**AP-3 complex subunit mu-1 (AP3M1) in Homo sapiens (entries 1 to 263 of 789)**

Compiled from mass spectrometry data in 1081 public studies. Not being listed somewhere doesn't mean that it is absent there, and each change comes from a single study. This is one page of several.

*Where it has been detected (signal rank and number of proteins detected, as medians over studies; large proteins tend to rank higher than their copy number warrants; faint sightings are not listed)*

- cultured breast cell line [rank 680 of 6900 (1 study)]
- LS180 cells [rank 940 of 11000 (1 study)]
- MAST109 cells [rank 960 of 8700 (1 study)]
- Mast97 cells [rank 980 of 8700 (1 study)]
- KCNR cells [rank 990 of 8700 (1 study)]
- cultured adipocytes [rank 850 of 6000 (1 study)]
- lentoid bodies [rank 1000 of 8700 (1 study)]
- cervical squamous cell carcinoma cells [rank 920 of 6300 (1 study)]
- D283 Med cells [rank 1200 of 9600 (1 study)]
- NCI-H660 cells [rank 1200 of 9500 (1 study)]
- THP-1 macrophages (Homo sapiens with Vaccinia virus) [rank 1000 of 7200 (1 study)]
- hepatic stellate cells [rank 1000 of 6400 (1 study)]
- SCaBER cells [rank 940 of 5400 (1 study)]
- NB1 cells [rank 1200 of 8300 (2 studies, 810 to 1500)]
- MDA-MB-231-LM2 cells [rank 970 of 5600 (1 study)]
- bone marrow-derived mesenchymal stromal cells [rank 330 of 650 (1 study)]
- brain organoids (Homo sapiens with Oropouche virus) [rank 980 of 5200 (1 study)]
- iPSC-derived endothelial cells [rank 1100 of 6700 (1 study)]
- AsPC-1 cells [rank 1000 of 5300 (2 studies, 790 to 1200)]
- MRC-5 cells (Homo sapiens with Simian adenovirus Y25 with Severe acute respiratory syndrome coronavirus 2) [rank 1100 of 5900 (1 study)]
- organotypic epidermis [rank 1200 of 6700 (1 study)]
- induced neurons [rank 1100 of 5900 (5 studies, 770 to 1400)]
- decidua [rank 640 of 1900 (1 study)]
- MFM223 and MDA-MB-231 cells [rank 1300 of 6900 (1 study)]
- pleura [rank 1200 of 5500 (1 study)]
- hTERT RPE-1 cells [rank 1300 of 7100 (3 studies, 1200 to 1600)]
- cortical organoids [rank 1100 of 4900 (4 studies, 880 to 2300)]
- articular chondrocytes [rank 1300 of 7200 (1 study)]
- dental pulp stem cells [rank 1000 of 4400 (1 study)]
- liver sinusoidal endothelial cells [rank 1300 of 6800 (1 study)]
- placenta barrier model [rank 1400 of 7000 (1 study)]
- COR-L24 cells [rank 1500 of 8500 (1 study)]
- HFF-1 cells (Homo sapiens with Human betaherpesvirus 5) [rank 1200 of 5100 (1 study)]
- cardiac fibroblasts [rank 950 of 3200 (2 studies, 810 to 1100)]
- TT cells [rank 1500 of 8100 (1 study)]
- monocytes (Homo sapiens with Zika virus) [rank 920 of 2800 (1 study)]
- T47D cells [rank 1200 of 4800 (7 studies, 930 to 1700)]
- Flp-In 293 cells [rank 1500 of 7700 (1 study)]
- OV81.2 cells [rank 1500 of 7200 (1 study)]
- HLE-B3 cells [rank 1200 of 4600 (1 study)]
- meibomian gland carcinoma cells [rank 1100 of 3800 (1 study)]
- SW1463 cells [rank 1600 of 8600 (1 study)]
- skeletal muscle myotubes [rank 1000 of 3400 (2 studies, 680 to 1400)]
- synovial fibroblasts [rank 1300 of 6000 (1 study)]
- umbilical vein endothelial cells [rank 1300 of 5600 (4 studies, 1100 to 1500)]
- low-grade serous ovarian cancer cells [rank 1000 of 3400 (1 study)]
- iPSC-derived macrophages [rank 1200 of 4500 (4 studies, 940 to 1600)]
- iPSC-derived neurons [rank 1500 of 6800 (6 studies, 990 to 2200)]
- IMR-90 cells [rank 1500 of 7500 (1 study)]
- KM12 cells [rank 1300 of 5500 (2 studies, 720 to 1900)]
- MRC-5 cells [rank 1200 of 4700 (2 studies, 1100 to 1400)]
- fibroblasts [rank 1400 of 5700 (6 studies, 840 to 2900)]
- BT-474 cells [rank 1400 of 5800 (4 studies, 1000 to 2000)]
- trophectoderm stem cells [rank 990 of 3000 (1 study)]
- MV4-11 cells [rank 1500 of 6700 (5 studies, 1400 to 2100)]
- brain endothelial cells [rank 1700 of 8500 (1 study)]
- HL-60 cells [rank 1400 of 5500 (4 studies, 1300 to 2800)]
- mesenchymal stem cells [rank 1300 of 4800 (4 studies, 840 to 3100)]
- endothelial cells [rank 1200 of 4300 (1 study)]
- valve interstitial cells [rank 1600 of 7600 (1 study)]
- liver endothelial cells [rank 1700 of 8400 (1 study)]
- lung microvascular endothelial cells [rank 1200 of 4600 (1 study)]
- HFF-1 cells [rank 1400 of 5400 (3 studies, 1300 to 1500)]
- kidney endothelial cells [rank 1700 of 8500 (1 study)]
- iPSC-derived microglia [rank 1300 of 4800 (4 studies, 1000 to 1400)]
- cardiac endothelial cells [rank 1700 of 8400 (1 study)]
- SK-N-BE(2) cells [rank 1500 of 6600 (2 studies, 1100 to 1900)]
- pericytes [rank 1500 of 6500 (1 study)]
- hESC-derived organoids [rank 1600 of 7200 (1 study)]
- MNT-1 cells [rank 1400 of 5800 (2 studies, 1300 to 1600)]
- lung endothelial cells [rank 1800 of 8500 (1 study)]
- blood outgrowth endothelial cells [rank 1700 of 8300 (1 study)]
- blastocyst [rank 1500 of 5800 (1 study)]
- THP-1 macrophages [rank 1300 of 4900 (7 studies, 960 to 1700)]
- DKFZ-BT40 cells [rank 1400 of 5600 (1 study)]
- WI-38 cells [rank 970 of 2500 (1 study)]
- PC-3 and PC-3M cells [rank 990 of 2600 (1 study)]
- CD34+ hematopoietic stem/progenitor cells [rank 1600 of 7000 (1 study)]
- HPAC cells [rank 1500 of 6100 (1 study)]
- cultured cancer cells [rank 1800 of 8300 (1 study)]
- glioma stem cells [rank 1600 of 7000 (3 studies, 1100 to 2100)]
- induced pluripotent stem cells [rank 1700 of 7300 (17 studies, middle half 1500 to 2000)]
- HFFF-TERT fibroblasts [rank 1600 of 6900 (2 studies, 1300 to 1900)]
- Tig120 fibroblasts [rank 1100 of 3500 (1 study)]
- Panc 10.05 cells [rank 1400 of 5500 (1 study)]
- GP2d cells [rank 1500 of 6200 (1 study)]
- kidney tubulointerstitium [rank 1600 of 6800 (1 study)]
- H4 cells [rank 1400 of 5100 (1 study)]
- bronchoalveolar lavage fluid [rank 1300 of 4600 (1 study)]
- Calu-3 cells (Homo sapiens with Severe acute respiratory syndrome coronavirus 2) [rank 1700 of 7400 (4 studies, 1500 to 2800)]
- skin organoid epidermis [rank 1700 of 7100 (1 study)]
- mesangial cells [rank 1600 of 6800 (1 study)]
- H4 neuroglioma cells [rank 1200 of 3500 (1 study)]
- HFFF-TERT fibroblasts (Homo sapiens with Vaccinia virus) [rank 1700 of 6900 (2 studies, 1300 to 2000)]
- GAMG cells [rank 1700 of 7000 (2 studies, 1500 to 1800)]
- monocyte-derived macrophages [rank 1400 of 5000 (8 studies, middle half 1200 to 1600)]
- NCI-H1568 cells [rank 1700 of 7200 (1 study)]
- SK-MEL-28 cells [rank 1700 of 7000 (2 studies, 1600 to 1700)]
- fibroblasts (Homo sapiens with human cytomegalovirus) [rank 1600 of 6600 (1 study)]
- blood platelets [rank 1100 of 3200 (3 studies, 1000 to 1400)]
- skin fibroblasts [rank 1300 of 4100 (9 studies, middle half 1100 to 1800)]
- SKOV3-IP1 cells [rank 1600 of 6300 (1 study)]
- stem cell-derived cerebral organoids [rank 1500 of 5600 (1 study)]
- THP-1 cells (Homo sapiens with Semliki Forest virus) [rank 1400 of 4900 (1 study)]
- microglia [rank 1700 of 7200 (1 study)]
- RT-112 cells [rank 1000 of 2600 (2 studies, 1000 to 1100)]
- OVCAR-8 cells [rank 1600 of 6000 (3 studies, 1400 to 2400)]
- low-density neutrophils [rank 1200 of 3200 (1 study)]
- myospheres [rank 1000 of 2500 (1 study)]
- fibroblasts (Homo sapiens with Human betaherpesvirus 5) [rank 1700 of 6900 (1 study)]
- A549 cells (Homo sapiens with Simian adenovirus Y25 with Severe acute respiratory syndrome coronavirus 2) [rank 1600 of 6400 (1 study)]
- lung adenocarcinoma cells [rank 1700 of 7100 (2 studies, 1700 to 1800)]
- low-grade serous ovarian carcinoma cell lines [rank 1500 of 5500 (1 study)]
- pancreas [rank 1400 of 4500 (5 studies, 1300 to 1900)]
- H226 cells [rank 1200 of 3100 (1 study)]
- aortic endothelial cells [rank 1600 of 6100 (2 studies, 1500 to 1800)]
- TIG-3 cells [rank 1700 of 6700 (1 study)]
- HUVEC [rank 1700 of 6300 (6 studies, 970 to 1900)]
- UM-UC-3 cells [rank 1400 of 4100 (2 studies)]
- peripheral blood leukemia cells [rank 1600 of 5600 (3 studies, 1400 to 1600)]
- SUM159PT cells [rank 1600 of 5600 (5 studies, 990 to 3000)]
- NCI-H2030 cells [rank 1600 of 5600 (2 studies, 1400 to 1800)]
- IGROV1 cells [rank 1500 of 5200 (1 study)]
- A549 cells (Homo sapiens with Influenza A virus) [rank 1800 of 7100 (4 studies, 1400 to 2600)]
- THP-1 cells [rank 1500 of 4800 (15 studies, middle half 1200 to 2100)]
- kidney [rank 1400 of 4200 (4 studies, 1000 to 1700)]
- U1 cells (Homo sapiens with Human immunodeficiency virus 1) [rank 1700 of 6400 (1 study)]
- DKFZ-BT66 cells [rank 1600 of 5700 (1 study)]
- A-498 cells [rank 1800 of 7400 (1 study)]
- T cells [rank 1500 of 4800 (2 studies, 690 to 2300)]
- prostate tumor orthograft (Homo sapiens with Mus musculus) [rank 1200 of 3000 (1 study)]
- iPSC-derived dopaminergic neurons [rank 2000 of 8800 (1 study)]
- mature monocyte-derived dendritic cells [rank 1300 of 3800 (1 study)]
- adrenal gland [rank 1700 of 6300 (3 studies, 1100 to 1900)]
- AML cells [rank 1700 of 5800 (4 studies, 940 to 3200)]
- DU145 cells [rank 1700 of 6200 (2 studies)]
- Panc-1 cells [rank 1800 of 6600 (5 studies, 1500 to 3100)]
- NCH82 cells [rank 1100 of 2600 (1 study)]
- peripheral blood AML blasts [rank 1600 of 5500 (1 study)]
- platelets [rank 1300 of 3500 (4 studies, 860 to 1600)]
- MO3.13 cells [rank 1200 of 3200 (1 study)]
- HBEC3-KT cells [rank 1500 of 4600 (1 study)]
- SK-OV-3 cells [rank 1500 of 4800 (3 studies, 1200 to 2000)]
- K029A cells [rank 1700 of 6300 (1 study)]
- N/TERT keratinocytes [rank 1500 of 4700 (1 study)]
- hippocampal graft (Homo sapiens with Mus musculus) [rank 1900 of 7600 (1 study)]
- SW1710 cells [rank 1100 of 2500 (1 study)]
- 92-1 cells [rank 1200 of 2900 (1 study)]
- HAP1 cells [rank 1800 of 7000 (12 studies, middle half 1700 to 2000)]
- HCC1937 cells [rank 1400 of 4100 (1 study)]
- paraganglioma [rank 1300 of 3500 (1 study)]
- dermal microvascular endothelial cells [rank 1800 of 6700 (2 studies, 1200 to 2400)]
- SH-SY5Y cells [rank 1900 of 7500 (13 studies, middle half 1700 to 2400)]
- SK-BR-3 cells [rank 1500 of 4400 (2 studies, 950 to 2000)]
- HFFF-TERT fibroblasts (Homo sapiens with human cytomegalovirus) [rank 1700 of 5800 (1 study)]
- cancer-associated fibroblasts [rank 1800 of 6700 (2 studies, 1300 to 2400)]
- 2-cell embryo [rank 1700 of 6100 (1 study)]
- PC-3 cells [rank 1800 of 6400 (9 studies, middle half 950 to 2000)]
- LM3 cells [rank 1600 of 5300 (1 study)]
- adipocytes [rank 1400 of 3700 (2 studies, 1200 to 1600)]
- iPSC-derived retinal pigment epithelium [rank 1900 of 7600 (1 study)]
- MDA-MB-468 cells [rank 1700 of 5600 (5 studies, 1000 to 1900)]
- dermal lymphatic endothelial cells [rank 1500 of 4600 (1 study)]
- KBM-7 cells [rank 2000 of 7500 (1 study)]
- LX-2 cells [rank 1900 of 7300 (2 studies, 1900 to 2000)]
- JeKo-1 cells [rank 1700 of 5500 (1 study)]
- KM12C cells [rank 1900 of 6800 (1 study)]
- UPMD2 cells [rank 1300 of 3200 (1 study)]
- myoblasts [rank 1200 of 2700 (2 studies, 990 to 1400)]
- HEK293 Flp-In cells [rank 2100 of 8400 (1 study)]
- Ramos cells [rank 1700 of 5500 (4 studies, 1500 to 2900)]
- circulating osteoprogenitor cells [rank 1200 of 2900 (1 study)]
- pericytes (Homo sapiens with Human immunodeficiency virus 1 with Severe acute respiratory syndrome coronavirus 2) [rank 1800 of 6500 (1 study)]
- T24 cells [rank 1500 of 4400 (4 studies, 810 to 1700)]
- lymphoblastoid cells [rank 1400 of 3600 (2 studies, 960 to 1800)]
- trophoblast stem cells [rank 1700 of 5200 (2 studies, 1600 to 1700)]
- HCCLM3 cells [rank 1800 of 5800 (1 study)]
- 1321N1 cells [rank 2400 of 11000 (1 study)]
- HCT-15 cells [rank 1700 of 5400 (1 study)]
- peripheral blood leukocytes [rank 1500 of 4100 (1 study)]
- urothelial cells [rank 2000 of 7500 (1 study)]
- HEK293 cells [rank 1800 of 6000 (44 studies, middle half 1300 to 2300)]
- LS1034 cells [rank 2100 of 7900 (1 study)]
- MCF10A cells [rank 1800 of 6000 (8 studies, middle half 1600 to 1900)]
- dermal fibroblasts [rank 1700 of 5700 (9 studies, middle half 1500 to 2100)]
- urothelial cells (Homo sapiens with BK polyomavirus) [rank 2000 of 7500 (1 study)]
- HCT116 cells [rank 1800 of 5700 (29 studies, middle half 1500 to 2200)]
- retinal pigment epithelium [rank 2000 of 7100 (1 study)]
- WM239A cells [rank 2000 of 7200 (1 study)]
- lymphoma cell lines [rank 2200 of 9100 (1 study)]
- HPNE cells [rank 1600 of 4900 (1 study)]
- U-87 MG cells [rank 1700 of 5200 (4 studies, 1200 to 2100)]
- craniopharyngioma [rank 1400 of 3600 (1 study)]
- embryonic stem cells [rank 2000 of 7100 (6 studies, 1400 to 2500)]
- cytotrophoblast progenitor cells [rank 1300 of 2900 (1 study)]
- gingival fibroblasts (Homo sapiens with Human alphaherpesvirus 1) [rank 1700 of 5200 (1 study)]
- EA.hy926 cells [rank 2100 of 7900 (2 studies, 1900 to 2200)]
- Huh7 cells (Homo sapiens with MERS coronavirus) [rank 1900 of 6900 (1 study)]
- SCC13 cells [rank 1600 of 4400 (1 study)]
- bone marrow mesenchymal stromal cells [rank 1600 of 4800 (2 studies, 1300 to 2000)]
- iPSC-derived cardiac cells [rank 2000 of 6800 (1 study)]
- kidney cortex [rank 1600 of 4600 (2 studies, 1500 to 1700)]
- TEX cells [rank 1900 of 6800 (1 study)]
- HepAD38 cells [rank 1600 of 4400 (1 study)]
- ES-2 cells [rank 1600 of 4800 (1 study)]
- monocytes [rank 1300 of 2900 (2 studies, 890 to 1700)]
- EGI-1 cells [rank 1800 of 5800 (1 study)]
- HEK293T cells [rank 1800 of 5600 (37 studies, middle half 1400 to 2400)]
- NCI-H292 cells [rank 1800 of 6000 (1 study)]
- mature monocyte-derived dendritic cells (Homo sapiens with human herpesvirus 2) [rank 1500 of 3800 (1 study)]
- macrophages [rank 1400 of 3600 (2 studies, 1300 to 1600)]
- U251 cells [rank 1800 of 5400 (3 studies, 1700 to 1800)]
- AGS cells [rank 1700 of 5300 (3 studies, 1500 to 1800)]
- OECM-1 cells [rank 2000 of 6700 (1 study)]
- UPMM3 cells [rank 1400 of 3200 (1 study)]
- QBI-293 cells [rank 2000 of 7000 (1 study)]
- iPSC-derived midbrain progenitor cells [rank 2000 of 6700 (1 study)]
- PSN1 cells [rank 2300 of 8900 (1 study)]
- neural stem cells [rank 2200 of 8400 (2 studies, 2100 to 2300)]
- bronchial epithelial cells (Homo sapiens with Severe acute respiratory syndrome-related coronavirus) [rank 1800 of 5400 (1 study)]
- Huh7 cells (Homo sapiens with SARS coronavirus) [rank 1900 of 6500 (1 study)]
- memory T cells [rank 1800 of 5500 (1 study)]
- HT-29 cells [rank 2000 of 7100 (6 studies, 1300 to 4100)]
- monocyte-derived mature dendritic cells [rank 1500 of 3900 (1 study)]
- KM12L4a cells [rank 1800 of 5600 (1 study)]
- cardiac organoids [rank 2000 of 6600 (1 study)]
- aortic smooth muscle cells [rank 1800 of 5300 (1 study)]
- brain microvascular endothelial cells [rank 1700 of 4900 (5 studies, 1500 to 2700)]
- UPMM2 cells [rank 1300 of 3000 (1 study)]
- myoblasts (Homo sapiens with Zika virus) [rank 1400 of 3300 (1 study)]
- pancreatic cancer cells [rank 1900 of 6300 (3 studies, 1500 to 2700)]
- pericytes (Homo sapiens with Severe acute respiratory syndrome coronavirus 2) [rank 2000 of 6500 (1 study)]
- germinal vesicle oocytes [rank 1900 of 6000 (1 study)]
- iPSC-derived neuronal cells [rank 2100 of 7600 (1 study)]
- breast [rank 1900 of 5900 (3 studies, 1600 to 3400)]
- RD cells [rank 2200 of 7700 (2 studies, 1600 to 2700)]
- tumor pericytes [rank 1800 of 5600 (1 study)]
- limbal epithelial stem cells [rank 1600 of 4100 (1 study)]
- intestinal organoid monolayers (Homo sapiens with microbial community) [rank 2000 of 6300 (1 study)]
- NCI-H838 cells [rank 1400 of 3100 (1 study)]
- HUVEC-CS cells [rank 1900 of 5900 (1 study)]
- intestinal epithelial cell monolayers [rank 1800 of 5500 (1 study)]
- LM2 cells [rank 2100 of 7400 (1 study)]
- A2780 cells [rank 2100 of 7300 (3 studies, 1500 to 2100)]
- pancreatic duct-like organoids [rank 1800 of 5200 (2 studies, 1700 to 1800)]
- bone marrow mesenchymal progenitor cells [rank 1500 of 3500 (1 study)]
- pancreatic stroma [rank 1800 of 5300 (1 study)]
- bladder cancer cell lines [rank 1700 of 4900 (1 study)]
- exocrine pancreas [rank 1900 of 5800 (2 studies, 1700 to 2100)]
- SNU-423 cells [rank 2000 of 6600 (1 study)]
- MCF7 and T47D cells [rank 2100 of 7400 (1 study)]
- T-REx-293 cells [rank 2100 of 7100 (2 studies, 1400 to 2800)]
- SK-MEL-147 cells [rank 2200 of 8000 (1 study)]
- WaGa cells (Homo sapiens with Merkel cell polyomavirus) [rank 1600 of 4200 (1 study)]
- induced hepatocytes [rank 1900 of 5900 (1 study)]
- Ishikawa cells [rank 1800 of 5400 (2 studies, 1800 to 1900)]
- renal proximal tubular epithelial cells [rank 2200 of 7500 (1 study)]
- medulloblastoma tumor [rank 2300 of 8300 (1 study)]
- medulla oblongata [rank 1400 of 2900 (1 study)]
- coronary artery endothelial cells [rank 1700 of 4700 (3 studies, 1100 to 2000)]
- U2OS cells [rank 2000 of 5900 (16 studies, middle half 1800 to 2300)]
- SK-N-BE(2)-C cells [rank 1700 of 4700 (1 study)]
- SK-MEL-239 cells [rank 1700 of 4700 (1 study)]